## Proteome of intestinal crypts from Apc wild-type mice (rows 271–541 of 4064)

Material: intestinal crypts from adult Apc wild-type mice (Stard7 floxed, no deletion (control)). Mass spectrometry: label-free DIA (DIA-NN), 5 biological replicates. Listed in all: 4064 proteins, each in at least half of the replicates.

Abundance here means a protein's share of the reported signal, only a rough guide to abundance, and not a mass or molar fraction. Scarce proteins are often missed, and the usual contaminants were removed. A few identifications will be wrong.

gene	protein	share (%)
Rps21	Small ribosomal subunit protein eS21	0.059
Dynlrb1	Dynein light chain roadblock-type 1	0.059
Immt	MICOS complex subunit Mic60	0.058
Suclg2	Succinate--CoA ligase [GDP-forming] subunit beta, mitochondrial	0.058
Hspa8	Heat shock cognate 71 kDa protein	0.058
Hsp90ab1	Heat shock protein HSP 90-beta	0.058
Snrnp70	U1 small nuclear ribonucleoprotein 70 kDa	0.057
Pdlim1	PDZ and LIM domain protein 1	0.057
Srsf5	Serine/arginine-rich splicing factor 5	0.057
Sf3b2	Splicing factor 3B subunit 2	0.056
Pfkl	ATP-dependent 6-phosphofructokinase, liver type	0.056
Npm1	Nucleophosmin	0.056
Arpc1b	Actin-related protein 2/3 complex subunit 1B	0.055
Hnrnpd	Heterogeneous nuclear ribonucleoprotein D0	0.055
Elavl1	ELAV-like protein 1	0.055
Tufm	Elongation factor Tu, mitochondrial	0.055
Mapk3	Mitogen-activated protein kinase 3	0.055
Txndc12	Thioredoxin domain-containing protein 12	0.054
Rps9	Small ribosomal subunit protein uS4	0.054
Anxa2	Annexin A2	0.054
Ran	GTP-binding nuclear protein Ran	0.054
Eif5a	Eukaryotic translation initiation factor 5A-1	0.054
Hspa2/Hspa8	Heat shock-related 70 kDa protein 2	0.053
Eif4a1	Eukaryotic initiation factor 4A-I	0.053
Clta	Clathrin light chain A	0.053
Hmgcs2	Hydroxymethylglutaryl-CoA synthase, mitochondrial	0.053
Mrpl11	Large ribosomal subunit protein uL11m	0.053
Srsf10	Serine/arginine-rich splicing factor 10	0.053
Ndufb1	NADH dehydrogenase [ubiquinone] 1 beta subcomplex subunit 1	0.052
Sqor	Sulfide:quinone oxidoreductase, mitochondrial	0.052
Timm9	Mitochondrial import inner membrane translocase subunit Tim9	0.052
Cmpk1	UMP-CMP kinase	0.052
Mrpl12	Large ribosomal subunit protein bL12m	0.052
Ubqln1	Ubiquilin-1	0.052
Cdc5l	Cell division cycle 5-like protein	0.052
Nherf1	Na(+)/H(+) exchange regulatory cofactor NHE-RF1	0.051
Rpl36	Large ribosomal subunit protein eL36	0.051
Srsf6	Serine/arginine-rich splicing factor 6	0.051
Atp5mg	ATP synthase F(0) complex subunit g, mitochondrial	0.051
Grpel1	GrpE protein homolog 1, mitochondrial	0.051
Erp44	Endoplasmic reticulum resident protein 44	0.051
Zg16	Zymogen granule membrane protein 16	0.051
Matr3	Matrin-3	0.051
Hexa	Beta-hexosaminidase subunit alpha	0.051
Hnrnpa3	Heterogeneous nuclear ribonucleoprotein A3	0.051
Tmod3	Tropomodulin-3	0.051
Rabac1	Prenylated Rab acceptor protein 1	0.05
Snd1	Staphylococcal nuclease domain-containing protein 1	0.049
Sdha	Succinate dehydrogenase [ubiquinone] flavoprotein subunit, mitochondrial	0.049
Ndufb4	NADH dehydrogenase [ubiquinone] 1 beta subcomplex subunit 4	0.049
Wars1	Tryptophan--tRNA ligase, cytoplasmic	0.049
Plekha7	Pleckstrin homology domain-containing family A member 7	0.049
Lmo7	LIM domain only 7	0.048
Cyc1	Cytochrome c1, heme protein, mitochondrial	0.048
Pgam1	Phosphoglycerate mutase 1	0.048
Myo6	Unconventional myosin-VI	0.047
Efhd2	EF-hand domain-containing protein D2	0.047
Rpl10a	Large ribosomal subunit protein uL1	0.047
Rpl30	Large ribosomal subunit protein eL30	0.047
Sfxn1	Sideroflexin-1	0.047
Idh3a	Isocitrate dehydrogenase [NAD] subunit alpha, mitochondrial	0.047
Scin	Scinderin	0.047
Thyn1	Thymocyte nuclear protein 1	0.047
Snx2	Sorting nexin-2	0.047
Coro2a	Coronin-2A	0.047
Wasf2	Actin-binding protein WASF2	0.046
Dhx9	ATP-dependent RNA helicase A	0.046
Kif5b	Kinesin-1 heavy chain	0.045
Mrpl17	Large ribosomal subunit protein bL17m	0.045
Lin7c	Protein lin-7 homolog C	0.045
Akr1c13	Aldo-keto reductase family 1 member C13	0.045
Snrpd2	Small nuclear ribonucleoprotein Sm D2	0.044
Aldoa	Fructose-bisphosphate aldolase A	0.044
Timm13	Mitochondrial import inner membrane translocase subunit Tim13	0.044
Cttn	Src substrate cortactin	0.044
Plcb3	1-phosphatidylinositol 4,5-bisphosphate phosphodiesterase beta-3	0.044
Lgals4	Galectin-4	0.044
Hnrnpc	Heterogeneous nuclear ribonucleoproteins C1/C2	0.044
Apoa1	Apolipoprotein A-I	0.044
Pqbp1	Polyglutamine-binding protein 1	0.044
Rps28	Small ribosomal subunit protein eS28	0.044
Eef1g	Elongation factor 1-gamma	0.043
Nme1	Nucleoside diphosphate kinase A	0.043
Hmgb2	High mobility group protein B2	0.043
Gpa33	Cell surface A33 antigen	0.043
Ech1	Delta(3,5)-Delta(2,4)-dienoyl-CoA isomerase, mitochondrial	0.043
Snx3	Sorting nexin-3	0.043
Tapbp	Tapasin	0.043
Pyy	Peptide YY	0.043
Aldob	Fructose-bisphosphate aldolase B	0.043
Suclg1	Succinate--CoA ligase [ADP/GDP-forming] subunit alpha, mitochondrial	0.042
Casp1	Caspase-1	0.042
Eif5	Eukaryotic translation initiation factor 5	0.042
Tpd52l2	Tumor protein D54	0.042
Cenpv	Centromere protein V	0.042
Tnks1bp1	182 kDa tankyrase-1-binding protein	0.042
Cstb	Cystatin-B	0.042
Rpl5	Large ribosomal subunit protein uL18	0.042
Cgn	Cingulin	0.041
Fkbp2	Peptidyl-prolyl cis-trans isomerase FKBP2	0.041
Coro1b	Coronin-1B	0.041
Ctnna1	Catenin alpha-1	0.041
Ckb	Creatine kinase B-type	0.041
Ptges3	Prostaglandin E synthase 3	0.041
Decr1	2,4-dienoyl-CoA reductase [(3E)-enoyl-CoA-producing], mitochondrial	0.041
Serpinb1a	Leukocyte elastase inhibitor A	0.041
Cbr3	Carbonyl reductase [NADPH] 3	0.041
Atox1	Copper transport protein ATOX1	0.041
Stx17	Syntaxin-17	0.041
Reg4	Regenerating islet-derived protein 4	0.041
Rpl18a	Large ribosomal subunit protein eL20	0.04
Gfer	FAD-linked sulfhydryl oxidase ALR	0.04
FAM120A	Constitutive coactivator of PPAR-gamma-like protein 1	0.04
Clps	Colipase	0.04
Ppib	Peptidyl-prolyl cis-trans isomerase B	0.04
Pebp1	Phosphatidylethanolamine-binding protein 1	0.04
Rpl27	Large ribosomal subunit protein eL27	0.039
Iqgap1	Ras GTPase-activating-like protein IQGAP1	0.039
Baiap2l1	BAR/IMD domain-containing adapter protein 2-like 1	0.039
Lad1	Ladinin-1	0.039
Hnrnph1/Hnrnph2	Heterogeneous nuclear ribonucleoprotein H	0.039
Ganab	Neutral alpha-glucosidase AB	0.038
Psma1	Proteasome subunit alpha type-1	0.038
Ssb	Lupus La protein homolog	0.038
Sarnp	SAP domain-containing ribonucleoprotein	0.038
Ddx3y/Ddx3x	ATP-dependent RNA helicase DDX3Y	0.038
Vil1	Villin-1	0.038
Sult1c2	Sulfotransferase 1C2	0.038
Etfa	Electron transfer flavoprotein subunit alpha, mitochondrial	0.038
Pgam2/Pgam1	Phosphoglycerate mutase 2	0.038
Blvrb	Flavin reductase (NADPH)	0.038
Sap18	Histone deacetylase complex subunit SAP18	0.037
Rps27/Rps27l	Small ribosomal subunit protein eS27	0.037
Psap	Prosaposin	0.037
Plpbp	Pyridoxal phosphate homeostasis protein	0.037
Ndufs6	NADH dehydrogenase [ubiquinone] iron-sulfur protein 6, mitochondrial	0.037
Eppk1	Epiplakin	0.037
Apoa2	Apolipoprotein A-II	0.037
Safb	Scaffold attachment factor B1	0.037
Fabp6	Gastrotropin	0.037
Nans	N-acetylneuraminate-9-phosphate synthase	0.036
Ogn	Mimecan	0.036
Sec22b	Vesicle-trafficking protein SEC22b	0.036
Tomm70	Mitochondrial import receptor subunit TOM70	0.036
Vat1	Synaptic vesicle membrane protein VAT-1 homolog	0.036
Atp2a3	Sarcoplasmic/endoplasmic reticulum calcium ATPase 3	0.036
Dpysl2	Dihydropyrimidinase-related protein 2	0.036
Ndufb7	NADH dehydrogenase [ubiquinone] 1 beta subcomplex subunit 7	0.036
Cd44	CD44 antigen	0.035
Nhsl3	NHS-like protein 3	0.035
Rab11b	Ras-related protein Rab-11B	0.035
H2ac21	Histone H2A type 2-B	0.035
Cct7	T-complex protein 1 subunit eta	0.035
Pcca	Propionyl-CoA carboxylase alpha chain, mitochondrial	0.035
Ndufb10	NADH dehydrogenase [ubiquinone] 1 beta subcomplex subunit 10	0.035
Nptn	Neuroplastin	0.035
Timm8b	Mitochondrial import inner membrane translocase subunit Tim8 B	0.035
Retnlb	Resistin-like beta	0.035
Lrrc59	Leucine-rich repeat-containing protein 59	0.035
Sbds	Ribosome maturation protein SBDS	0.035
Acadl	Long-chain specific acyl-CoA dehydrogenase, mitochondrial	0.035
Coro1c	Coronin-1C	0.035
Fam83e	Protein FAM83E	0.035
Tfam	Transcription factor A, mitochondrial	0.035
Sltm	SAFB-like transcription modulator	0.034
Pdia4	Protein disulfide-isomerase A4	0.034
Ptgr3	Prostaglandin reductase-3	0.034
Srsf7	Serine/arginine-rich splicing factor 7	0.034
Abi1	Abl interactor 1	0.034
Mrps21	Small ribosomal subunit protein bS21m	0.034
Rpl21	Large ribosomal subunit protein eL21	0.034
Gng12	Guanine nucleotide-binding protein G(I)/G(S)/G(O) subunit gamma-12	0.034
Ogdh	2-oxoglutarate dehydrogenase complex component E1	0.034
Vps35l	VPS35 endosomal protein-sorting factor-like	0.034
Ywhaz	14-3-3 protein zeta/delta	0.034
Ugt1a7	UDP-glucuronosyltransferase 1A7	0.034
Tax1bp3	Tax1-binding protein 3	0.034
Pabpn1	Polyadenylate-binding protein 2	0.034
Arpc4	Actin-related protein 2/3 complex subunit 4	0.033
Acp1	Low molecular weight phosphotyrosine protein phosphatase	0.033
Mtdh	Protein LYRIC	0.033
Tjp3	Tight junction protein ZO-3	0.033
Hnrnpl	Heterogeneous nuclear ribonucleoprotein L	0.033
Hp1bp3	Heterochromatin protein 1-binding protein 3	0.033
Rtcb	RNA-splicing ligase RtcB homolog	0.033
Pgk1	Phosphoglycerate kinase 1	0.033
Hadhb	Trifunctional enzyme subunit beta, mitochondrial	0.033
Ndufs4	NADH dehydrogenase [ubiquinone] iron-sulfur protein 4, mitochondrial	0.033
Ola1	Obg-like ATPase 1	0.033
Atp5pf	ATP synthase peripheral stalk subunit F6, mitochondrial	0.032
Ostf1	Osteoclast-stimulating factor 1	0.032
Chd4	Chromodomain-helicase-DNA-binding protein 4	0.032
Mrpl55	Large ribosomal subunit protein mL55	0.032
Fh	Fumarate hydratase, mitochondrial	0.032
Ywhah	14-3-3 protein eta	0.032
Add1	Alpha-adducin	0.032
Pycr3	Pyrroline-5-carboxylate reductase 3	0.032
Ndufs1	NADH-ubiquinone oxidoreductase 75 kDa subunit, mitochondrial	0.032
Ociad2	OCIA domain-containing protein 2	0.032
Nucb1	Nucleobindin-1	0.032
Pdha1	Pyruvate dehydrogenase E1 component subunit alpha, somatic form, mitochondrial	0.032
Acads	Short-chain specific acyl-CoA dehydrogenase, mitochondrial	0.032
Pdia5	Protein disulfide-isomerase A5	0.032
Ndufc2	NADH dehydrogenase [ubiquinone] 1 subunit C2	0.031
Akr1c19	Aldo-keto reductase family 1, member C19	0.031
Hmgcl	Hydroxymethylglutaryl-CoA lyase, mitochondrial	0.031
Pdlim5	PDZ and LIM domain protein 5	0.031
Api5	Apoptosis inhibitor 5	0.031
Ppp2cb/Ppp2ca	Serine/threonine-protein phosphatase 2A catalytic subunit beta isoform	0.031
Cisd3	CDGSH iron-sulfur domain-containing protein 3, mitochondrial	0.031
Ndufv2	NADH dehydrogenase [ubiquinone] flavoprotein 2, mitochondrial	0.031
Snx12	Sorting nexin-12	0.031
Ptma	Prothymosin alpha	0.03
Ube2v1	Ubiquitin-conjugating enzyme E2 variant 1	0.03
Pgrmc1	Membrane-associated progesterone receptor component 1	0.03
Spr	Sepiapterin reductase	0.03
Thrap3	Thyroid hormone receptor-associated protein 3	0.03
Ak3	GTP:AMP phosphotransferase AK3, mitochondrial	0.03
Rars1	Arginine--tRNA ligase, cytoplasmic	0.03
Prdx2	Peroxiredoxin-2	0.03
Itgb4	Integrin beta-4	0.03
Nnt	NAD(P) transhydrogenase, mitochondrial	0.03
Gsr	Glutathione reductase, mitochondrial	0.029
Lgals3bp	Galectin-3-binding protein	0.029
Fubp1	Far upstream element-binding protein 1	0.029
D17h6s53e	Uncharacterized protein C6orf47 homolog	0.029
Hnrnpab	Heterogeneous nuclear ribonucleoprotein A/B	0.029
Cnnm4	Metal transporter CNNM4	0.029
Ahnak	AHNAK nucleoprotein (desmoyokin)	0.029
Myl9	Myosin regulatory light polypeptide 9	0.029
Ube2v2	Ubiquitin-conjugating enzyme E2 variant 2	0.029
Echs1	Enoyl-CoA hydratase, mitochondrial	0.029
Mocs3	Adenylyltransferase and sulfurtransferase MOCS3	0.029
Akr1a1	Aldo-keto reductase family 1 member A1	0.029
Pof1b	Protein POF1B	0.029
Rbm39	RNA-binding protein 39	0.029
Ywhag	14-3-3 protein gamma	0.029
Tubb5	Tubulin beta-5 chain	0.029
Ugp2	UTP--glucose-1-phosphate uridylyltransferase	0.028
Phf2	Lysine-specific demethylase PHF2	0.028
Cltb	Clathrin light chain B	0.028
Por	NADPH--cytochrome P450 reductase	0.028
Phgdh	D-3-phosphoglycerate dehydrogenase	0.028
Muc13	Mucin-13	0.028
Mycbp	c-Myc-binding protein	0.028
Ndufa8	NADH dehydrogenase [ubiquinone] 1 alpha subcomplex subunit 8	0.028
Mettl26	Methyltransferase-like 26	0.028
Eif2s3x/Eif2s3y	Eukaryotic translation initiation factor 2 subunit 3, X-linked	0.028
Emc7	Endoplasmic reticulum membrane protein complex subunit 7	0.028
Tst	Thiosulfate sulfurtransferase	0.028
Acot4/Acot2	Peroxisomal succinyl-coenzyme A thioesterase	0.028
Hnrnpk	Heterogeneous nuclear ribonucleoprotein K	0.027
Txndc17	Thioredoxin domain-containing protein 17	0.027
Idh3g	Isocitrate dehydrogenase [NAD] subunit gamma 1, mitochondrial	0.027
Fbl	rRNA 2'-O-methyltransferase fibrillarin	0.027
Galnt4	Polypeptide N-acetylgalactosaminyltransferase 4	0.027
Adh1	Alcohol dehydrogenase 1	0.027
Tpm1	Tropomyosin alpha-1 chain	0.027
Nup210	Nuclear pore membrane glycoprotein 210	0.027
Acadm	Medium-chain specific acyl-CoA dehydrogenase, mitochondrial	0.027
Acaa1a	3-ketoacyl-CoA thiolase A, peroxisomal	0.027
Mrps34	Small ribosomal subunit protein mS34	0.027
Bcl2l14	Apoptosis facilitator Bcl-2-like protein 14	0.027
Pkp3	Plakophilin-3	0.027
Myo1d	Unconventional myosin-Id	0.027
Top1	DNA topoisomerase 1	0.026
Mcm3	DNA replication licensing factor MCM3	0.026
Cct8	T-complex protein 1 subunit theta	0.026
Aifm1	Apoptosis-inducing factor 1, mitochondrial	0.026
Mrps14	Small ribosomal subunit protein uS14m	0.026
Mrpl34	Large ribosomal subunit protein bL34m	0.026